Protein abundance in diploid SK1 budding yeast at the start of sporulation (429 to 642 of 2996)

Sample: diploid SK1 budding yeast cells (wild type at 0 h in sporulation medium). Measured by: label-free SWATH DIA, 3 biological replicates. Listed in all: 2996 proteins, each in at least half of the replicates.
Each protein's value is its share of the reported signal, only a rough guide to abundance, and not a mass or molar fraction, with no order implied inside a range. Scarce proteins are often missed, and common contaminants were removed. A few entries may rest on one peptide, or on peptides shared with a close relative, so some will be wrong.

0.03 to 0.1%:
• ABF2
• ADE17
• AIM41
• AIM9
• AIP1
• APA1
• APE1
• ARG5,6
• ARO4
• ASN2
• ATP17
• ATP20
• c("YAL054C
• c("YAL062W
• c("YBR010W
• c("YDL137W
• c("YEL070W
• c("YGR118W
• c("YGR256W
• c("YKR086W
• c("YLR028C
• CAM1
• CCT2
• CCT3
• CCT7
• CCT8
• CDC33
• CLC1
• COP1
• COX2
• CPR6
• CPS1
• CYB2
• CYC1
• DCS1
• DNM1
• DPM1
• ECM33
• EGD1
• FPR2
• FPR3
• FRS2
• GAS1
• GCV1
• GCV2
• GCY1
• GET3
• GLC3
• GLN1
• GLR1
• GRX5
• HEM2
• HIS4
• HNT1
• HSP82
• HTS1
• HYP2
• KES1
• LAP3
• LYS12
• MAE1
• MAM33
• MEF1
• MES1
• MGE1
• MIA40
• MNP1
• NAM9
• NCE103
• NCP1
• NFS1
• NOP1
• NOP58
• NPL3
• OM14
• PET10
• PHB2
• PMA1
• PNC1
• POT1
• PRE3
• PRE5
• PRE6
• PRE8
• PRO3
• PUB1
• PUP2
• PYC1
• QRI1
• RAD23
• RIP1
• RNR4
• RPL15A
• RPL7A
• RPN1
• RPS1A
• RPS29A
• RPT1
• RPT5
• RPT6
• RTN2
• RVB1
• SAC6
• SAR1
• SDH8
• SEC13
• SEC14
• SNU13
• SUP35
• TIF34
• TIM44
• TOM40
• TOM70
• TUP1
• TYS1
• UNDEF_SK1_2169-4847
• VMA13
• YAT1
• YHM2
• YMR31
• YNL247W
• YPL225W
• YPR010C-A
• YPR1
• YRA1

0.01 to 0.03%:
• ACP1
• ADE13
• AHA1
• AIM45
• ARC15
• ARG7
• ARP3
• ATP19
• BMH1
• c("YCR005C
• c("YDL171C
• c("YER073W
• c("YGR240C
• c("YJL045W
• c("YMR169C
• CCT4
• CCT5
• CDC3
• CIR1
• CRC1
• CRN1
• CTS1
• CUB1
• CUE5
• DBP2
• DBP5
• DLD3
• FAA4
• GDB1
• GDI1
• GLT1
• HEF3
• HFD1
• HMS2
• HSP33
• IDI1
• ILV1
• IMD3
• LIA1
• NIP1
• NQM1
• ODC1
• PCS60
• PHB1
• PHO88
• PRE7
• PRE9
• PYP1
• RBL2
• RPL22A
• RPL8A
• RPN11
• RPO21
• RPS21B
• RPT2
• RPT4
• RVB2
• SAM2
• SCL1
• SEC23
• SEC24
• SEC27
• SER1
• SIP18
• SKP1
• SPR3
• SPS2
• SPS22
• SPS4
• SRV2
• SSE2
• SUI1
• SUI2
• TCP1
• THR1
• TIM10
• TIM13
• TIM8
• TOM22
• TPM2
• TRP2
• TRP3
• TRR1
• TRX3
• TUB1
• UBC1
• VPH1
• YBR085C-A
• YNL208W